Title: Carboxymethylenebutenolidase homolog (B2RD36), Homo sapiens

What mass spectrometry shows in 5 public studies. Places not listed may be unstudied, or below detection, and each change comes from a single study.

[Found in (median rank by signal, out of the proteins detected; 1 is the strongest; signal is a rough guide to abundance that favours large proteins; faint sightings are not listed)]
• liver microtissues  rank 340 of 1300 (1 study)
• coronary artery smooth muscle cells  rank 1400 of 3600 (2 studies, 1400 to 1500)
• gingival fibroblasts (Homo sapiens with Human alphaherpesvirus 1)  rank 2100 of 5200 (1 study)
• craniopharyngioma  rank 2400 of 5300 (1 study)